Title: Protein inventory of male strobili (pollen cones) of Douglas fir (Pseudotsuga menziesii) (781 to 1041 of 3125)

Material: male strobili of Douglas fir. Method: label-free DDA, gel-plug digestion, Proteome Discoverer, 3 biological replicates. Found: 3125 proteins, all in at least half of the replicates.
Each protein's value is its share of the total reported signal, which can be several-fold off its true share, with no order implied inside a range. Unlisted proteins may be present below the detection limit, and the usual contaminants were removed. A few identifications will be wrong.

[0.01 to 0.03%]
id	protein
PSME_00000155-RA	probable leucine-rich repeat receptor-like protein kinase At1g35710
PSME_00000474-RA	mitotic checkpoint protein BUB3.1
PSME_00000494-RA	probable aminotransferase TAT2 isoform X2
PSME_00000547-RA	glycine cleavage system H protein 2, mitochondrial
PSME_00001090-RA	clathrin heavy chain 1-like
PSME_00001425-RA	short-chain dehydrogenase/reductase family protein
PSME_00001455-RA	Glucose-6-phosphate isomerase isoform 1
PSME_00001475-RA	T-complex protein 1 subunit zeta
PSME_00001539-RA	signal recognition particle 54 kDa protein 2-like
PSME_00001574-RA	Tubulin beta-1 chain
PSME_00001579-RA	
PSME_00001605-RA	40S ribosomal protein S8-like
PSME_00001820-RA	probable transaldolase
PSME_00001833-RA	Rab2/RabB-family small GTPase
PSME_00001914-RA	thiol protease aleurain-like
PSME_00002140-RA	actin
PSME_00002272-RA	hexokinase-1-like isoform X2
PSME_00002291-RA	60S ribosomal protein L27a-3
PSME_00002465-RA	acetylornithine deacetylase-like
PSME_00002468-RA	ubiquitin domain-containing protein DSK2a-like
PSME_00002671-RA	60S ribosomal protein L23a-like
PSME_00002687-RA	L-ascorbate oxidase homolog
PSME_00002692-RA	L-ascorbate oxidase homolog
PSME_00002720-RA	40S ribosomal protein S14
PSME_00002746-RA	DEAD-box ATP-dependent RNA helicase 38-like
PSME_00002982-RA	Uncharacterized protein L484_022390
PSME_00003097-RA	Mitogen-activated protein kinase kinase 6
PSME_00003132-RA	stem-specific protein TSJT1
PSME_00003134-RA	WD-40 repeat-containing protein MSI4-like
PSME_00003145-RA	60S ribosomal protein L4
PSME_00003206-RA	pre-mRNA-processing factor 39
PSME_00003310-RA	ras-related protein Rab7
PSME_00003425-RA	naringenin,2-oxoglutarate 3-dioxygenase-like
PSME_00003831-RA	formin-1 isoform X1
PSME_00003915-RA	ENOYL-ACP REDUCTASE 1 family protein
PSME_00003916-RA	26S protease regulatory subunit 8 homolog A
PSME_00004074-RA	omega-hydroxypalmitate O-feruloyl transferase
PSME_00004737-RA	prohibitin-1, mitochondrial
PSME_00004895-RA	phosphomethylpyrimidine synthase, chloroplastic isoform X1
PSME_00005300-RA	carbamoyl-phosphate synthase large chain, chloroplastic-like
PSME_00005303-RA	heat shock protein 90-1
PSME_00005312-RA	proteinaceous RNase P 1, chloroplastic/mitochondrial-like
PSME_00005372-RA	40S ribosomal protein S3a-like
PSME_00005413-RA	NPL4-like protein 1
PSME_00005490-RA	ubiquitin carboxyl-terminal hydrolase 6
PSME_00005952-RA	serine hydroxymethyltransferase, mitochondrial
PSME_00006102-RA	alpha-galactosidase isoform X3
PSME_00006227-RA	pectinesterase QRT1
PSME_00006402-RA	putative G3BP-like protein isoform X1
PSME_00006679-RA	alcohol dehydrogenase class-3-like
PSME_00006693-RA	putative transferase CAF17 homolog, mitochondrial isoform X1
PSME_00006762-RA	short-chain dehydrogenase reductase 2a-like
PSME_00006766-RA	acyl-coenzyme A thioesterase 9, mitochondrial
PSME_00006943-RA	caffeoyl-CoA O-methyltransferase 1
PSME_00007659-RA	ER membrane protein complex subunit 7 homolog isoform X2
PSME_00007835-RA	thioredoxin H-type-like
PSME_00007932-RA	presequence protease 1, chloroplastic/mitochondrial
PSME_00007937-RA	peptidase, putative
PSME_00008063-RA	coatomer subunit beta-1
PSME_00008134-RA	not_annotated
PSME_00008228-RA	glycerophosphodiester phosphodiesterase GDPDL6
PSME_00008343-RA	heterogeneous nuclear ribonucleoprotein F-like
PSME_00008789-RA	pyruvate kinase, cytosolic isozyme
PSME_00008851-RA	endoglucanase 6
PSME_00009045-RA	hypersensitive-induced response protein 1
PSME_00009105-RA	rab family GTPase
PSME_00009333-RA	UBP1-associated protein 2B-like
PSME_00009575-RA	betaine aldehyde dehydrogenase 2-like
PSME_00009589-RA	acyl-CoA-binding domain-containing protein 4-like isoform X2
PSME_00010234-RA	citrate synthase, mitochondrial
PSME_00010293-RA	apolipoprotein D
PSME_00010347-RA	COP9 signalosome complex subunit 5b-like
PSME_00010499-RA	nodal modulator 3
PSME_00010735-RA	ATP-dependent RNA helicase DBP2-like
PSME_00011004-RA	cell division protein FtsZ homolog 1, chloroplastic
PSME_00011197-RA	ras GTPase-activating protein-binding protein 1-like
PSME_00011218-RA	dnaJ homolog 1, mitochondrial-like
PSME_00011338-RA	stomatin-like protein 2, mitochondrial
PSME_00011497-RA	
PSME_00011509-RA	probable pyridoxal biosynthesis protein PDX1
PSME_00011759-RA	histone H3.3-like
PSME_00011848-RA	probable low-specificity L-threonine aldolase 1 isoform X1
PSME_00011968-RA	hemiasterlin resistant protein 1
PSME_00011993-RA	aspartate--tRNA ligase, cytoplasmic
PSME_00011997-RA	plastidial pyruvate kinase 2
PSME_00012076-RA	2-alkenal reductase (NADP(+)-dependent)
PSME_00012180-RA	U-box domain-containing protein 72-like
PSME_00012354-RA	
PSME_00012477-RA	dihydroflavonol-4-reductase
PSME_00012606-RA	NAP1-related protein 2-like
PSME_00013038-RA	66 kDa stress protein isoform X1
PSME_00013241-RA	ATP-dependent 6-phosphofructokinase 3-like
PSME_00013522-RA	probable xyloglucan endotransglucosylase/hydrolase protein 23
PSME_00013554-RA	4-alpha-glucanotransferase DPE2 isoform X2
PSME_00013615-RA	Endoplasmic reticulum vesicle transporter protein isoform 1
PSME_00013756-RA	beta-galactosidase-like
PSME_00013966-RA	Aspartic proteinase Asp1 precursor, putative
PSME_00013967-RA	aspartic proteinase-like protein 2 isoform X1
PSME_00014443-RA	polyadenylate-binding protein RBP47B' isoform X1
PSME_00014544-RA	cell division cycle protein 48 homolog
PSME_00014556-RA	elongation factor 1-alpha isoform 1
PSME_00014795-RA	ubiquitin-conjugating enzyme E2 variant 1D
PSME_00014828-RA	isocitrate dehydrogenase
PSME_00014875-RA	stress responsive A/B barrel domain protein
PSME_00014881-RA	plasma membrane-associated cation-binding protein 1
PSME_00014971-RA	probable voltage-gated potassium channel subunit beta
PSME_00014992-RA	NAD(P)-binding Rossmann-fold superfamily protein isoform 2, partial
PSME_00015272-RA	DNA-binding family protein
PSME_00015352-RA	proteasome subunit alpha
PSME_00015353-RA	
PSME_00015538-RA	probable N-acetyl-gamma-glutamyl-phosphate reductase, chloroplastic
PSME_00015601-RA	hexokinase-2-like
PSME_00015693-RA	NADH dehydrogenase
PSME_00015940-RA	glutathione S-transferase L3-like
PSME_00016110-RA	ruBisCO large subunit-binding protein subunit alpha
PSME_00016651-RA	nascent polypeptide-associated complex subunit alpha-like protein 1
PSME_00016703-RA	ran-binding protein 1 homolog b
PSME_00017412-RA	26S proteasome non-ATPase regulatory subunit 9 isoform X1
PSME_00017519-RA	importin-5
PSME_00017871-RA	subtilisin-like protease
PSME_00017878-RA	KH domain-containing protein At5g56140 isoform X1
PSME_00017913-RA	acyl-CoA-binding domain-containing protein 4-like isoform X2
PSME_00017977-RA	translation machinery-associated protein 22
PSME_00018037-RA	Phosphoglycerate mutase family protein
PSME_00018077-RA	ER membrane protein complex subunit 8/9 homolog
PSME_00018126-RA	la-related protein 6B isoform X2
PSME_00018242-RA	delta-1-pyrroline-5-carboxylate synthase
PSME_00018255-RA	oleoyl-acyl carrier protein thioesterase 2, chloroplastic
PSME_00018420-RA	pentatricopeptide repeat-containing protein At1g26460, mitochondrial
PSME_00018456-RA	T-complex protein 1 subunit beta
PSME_00018830-RA	L-ascorbate oxidase homolog
PSME_00019185-RA	ferredoxin--NADP reductase, leaf isozyme, chloroplastic
PSME_00019283-RA	phosphoglucomutase, chloroplastic-like isoform X1
PSME_00019645-RA	BSD domain-containing protein, putative isoform 1
PSME_00020105-RA	dynamin-related protein 5A
PSME_00020211-RA	putative glucose-6-phosphate 1-epimerase
PSME_00020216-RA	ATPase 1, plasma membrane-type
PSME_00020277-RA	ATP synthase subunit O, mitochondrial-like
PSME_00021033-RA	ubiquitin receptor RAD23d
PSME_00021596-RA	U1 small nuclear ribonucleoprotein A-like isoform X1
PSME_00021602-RA	17.1 kDa class II heat shock protein
PSME_00021737-RA	Mercaptopyruvate sulfurtransferase 1 isoform 3
PSME_00021883-RA	probable aldo-keto reductase 4
PSME_00021898-RA	beta-D-xylosidase 4-like
PSME_00022434-RA	ubiquitin carboxyl-terminal hydrolase 14 isoform X2
PSME_00022495-RA	heterogeneous nuclear ribonucleoprotein 1-like isoform X1
PSME_00022612-RA	dolichyl-diphosphooligosaccharide--protein glycosyltransferase subunit 1A
PSME_00022740-RA	ABC transporter E family member 2 isoform X1
PSME_00022827-RA	omega-amidase,chloroplastic-like isoform X1
PSME_00022861-RA	lysM and putative peptidoglycan-binding domain-containing protein 2-like
PSME_00022879-RA	myosin heavy chain, skeletal muscle
PSME_00023602-RA	fructose-1,6-bisphosphatase, cytosolic
PSME_00023643-RA	selenoprotein O-like, partial
PSME_00024203-RA	ubiquitin-like modifier-activating enzyme atg7
PSME_00024470-RA	ubiquitin domain-containing protein DSK2a-like
PSME_00024503-RA	4-coumarate--CoA ligase-like 10
PSME_00024738-RA	cationic peroxidase 1-like
PSME_00024920-RA	IAA-amino acid hydrolase ILR1-like 6
PSME_00024969-RA	FRIGIDA-like protein 3
PSME_00025168-RA	upstream activation factor subunit UAF30-like
PSME_00025221-RA	vesicle-associated protein 1-2
PSME_00025607-RA	calcium-transporting ATPase 4, endoplasmic reticulum-type
PSME_00025694-RA	polygalacturonase
PSME_00025844-RA	DNA repair protein reca, putative
PSME_00025934-RA	glyceraldehyde-3-phosphate dehydrogenase B
PSME_00026021-RA	carboxypeptidase Y-like
PSME_00026039-RA	ATP-citrate synthase alpha chain protein 2
PSME_00026233-RA	1,4-dihydroxy-2-naphthoyl-CoA thioesterase 1-like
PSME_00026808-RA	60S ribosomal protein L30-like
PSME_00026848-RA	zinc finger CCCH domain-containing protein 55 isoform X2
PSME_00026854-RA	embryonic protein DC-8 isoform X2
PSME_00026861-RA	pectinesterase-like
PSME_00026942-RA	pyruvate kinase isozyme A, chloroplastic
PSME_00027039-RA	hexokinase
PSME_00027052-RA	stromal cell-derived factor 2-like protein
PSME_00027723-RA	aldehyde dehydrogenase family 3 member H1-like isoform X2
PSME_00027910-RA	aldo-keto reductase, putative
PSME_00028046-RA	NADH dehydrogenase
PSME_00028587-RA	GDP-mannose-3',5'-epimerase
PSME_00028783-RA	U4/U6 small nuclear ribonucleoprotein Prp31
PSME_00028884-RA	heat shock 70 kDa protein 8
PSME_00029121-RA	outer envelope protein 61
PSME_00029794-RA	Periplasmic beta-glucosidase
PSME_00029877-RA	alpha carbonic anhydrase 7
PSME_00030404-RA	metacaspase-9 isoform X2
PSME_00030692-RA	basic leucine zipper and W2 domain-containing protein 2-like
PSME_00030838-RA	probable carboxylesterase 8-like
PSME_00030925-RA	serine hydroxymethyltransferase 3, chloroplastic
PSME_00031098-RA	cell division cycle protein 48 homolog
PSME_00031180-RA	ABC transporter E family member 2
PSME_00031614-RA	heat shock 70 kDa protein, mitochondrial-like
PSME_00031787-RA	bifunctional 3-dehydroquinate dehydratase/shikimate dehydrogenase, chloroplastic isoform X1
PSME_00031818-RA	26S proteasome non-ATPase regulatory subunit 4 homolog
PSME_00032683-RA	CO(2)-response secreted protease-like
PSME_00032881-RA	lysosomal beta glucosidase-like
PSME_00033307-RA	Serine carboxypeptidase-like 35
PSME_00033691-RA	mitochondrial import receptor subunit TOM9-2-like
PSME_00034293-RA	plastidial pyruvate kinase 2-like
PSME_00034768-RA	alanine--tRNA ligase
PSME_00035333-RA	NADH--cytochrome b5 reductase 1-like
PSME_00035462-RA	probable ATP synthase 24 kDa subunit, mitochondrial
PSME_00035569-RA	peroxisomal membrane protein PEX14-like isoform X3
PSME_00036022-RA	ras-related protein RABA2a
PSME_00036403-RA	long chain acyl-CoA synthetase 9, chloroplastic-like
PSME_00036457-RA	diaminopimelate decarboxylase 2, chloroplastic-like
PSME_00036544-RA	Lipid transfer protein
PSME_00036545-RA	rho GDP-dissociation inhibitor 1-like
PSME_00036591-RA	phosphoglycerate mutase
PSME_00036688-RA	
PSME_00036991-RA	not_annotated
PSME_00037484-RA	KH domain-containing protein At4g18375-like
PSME_00037603-RA	probable ADP-ribosylation factor GTPase-activating protein AGD8
PSME_00037641-RA	expansin-A4
PSME_00037865-RA	endo-1,3
PSME_00038635-RA	TOM1-like protein 2
PSME_00038759-RA	asparagine--tRNA ligase, cytoplasmic 1-like
PSME_00038973-RA	arogenate dehydratase/prephenate dehydratase 6, chloroplastic-like
PSME_00039819-RA	stress-related protein-like
PSME_00039822-RA	proteasome subunit beta type-3
PSME_00040287-RA	26S proteasome non-ATPase regulatory subunit 1 homolog A-like
PSME_00040315-RA	26S proteasome regulatory subunit 4 homolog B
PSME_00040367-RA	U2 small nuclear ribonucleoprotein A' isoform X2
PSME_00040504-RA	thioredoxin domain-containing protein 9 homolog
PSME_00040532-RA	IAP-like protein 1 isoform 5
PSME_00040767-RA	60S ribosomal protein L7-2
PSME_00040846-RA	2-oxoacid-dependent dioxygenase
PSME_00042146-RA	nascent polypeptide-associated complex subunit alpha-like protein 1
PSME_00042189-RA	ras-related protein RABH1e-like
PSME_00042204-RA	ubiquitin-conjugating enzyme E2 4
PSME_00042446-RA	syntaxin-52
PSME_00042476-RA	fibrous sheath CABYR-binding protein-like isoform X2
PSME_00043730-RA	grpE protein homolog, mitochondrial
PSME_00043776-RA	heme-binding protein 2
PSME_00044122-RA	serine-threonine kinase receptor-associated protein-like
PSME_00044249-RA	4-coumarate--CoA ligase-like 10
PSME_00044770-RA	40S ribosomal protein S11 isoform X2
PSME_00044851-RA	isoflavone reductase-like protein
PSME_00045450-RA	Ferredoxin-related
PSME_00045787-RA	mitochondrial carnitine/acylcarnitine carrier-like protein
PSME_00045849-RA	probable aldo-keto reductase 2
PSME_00045964-RA	isoflavone reductase-like protein
PSME_00046521-RA	ribonuclease 1-like
PSME_00046711-RA	glyoxylate/succinic semialdehyde reductase 1
PSME_00047031-RA	ras-related protein Rab11A
PSME_00047352-RA	peroxidase 27-like
PSME_00047624-RA	dihydrolipoyllysine-residue acetyltransferase component 1 of pyruvate dehydrogenase complex, mitochondrial isoform X1
PSME_00048225-RA	non-specific lipid-transfer protein-like
PSME_00048528-RA	probable inactive purple acid phosphatase 29-like isoform X1
PSME_00048577-RA	Xyloglucan endotransglucosylase/hydrolase protein A precursor, putative
PSME_00048801-RA	probable bifunctional methylthioribulose-1-phosphate dehydratase/enolase-phosphatase E1 1 isoform X2
PSME_00049036-RA	probable methyltransferase PMT3
PSME_00049316-RA	LOW QUALITY PROTEIN: early nodulin-like protein 2
PSME_00049737-RA	actin
PSME_00050444-RA	small ubiquitin-related modifier 1
PSME_00051846-RA	eukaryotic peptide chain release factor subunit 1-3
PSME_00052811-RA	not_annotated
PSME_00054694-RA	probable inactive receptor kinase At1g48480
PSME_00055424-RA	fruit protein pKIWI501-like
PSME_00055559-RA	3-oxo-Delta(4,5)-steroid 5-beta-reductase
PSME_00055987-RA	putative GDP-L-fucose synthase 2
PSME_00056206-RA	photosystem I reaction center subunit III, chloroplastic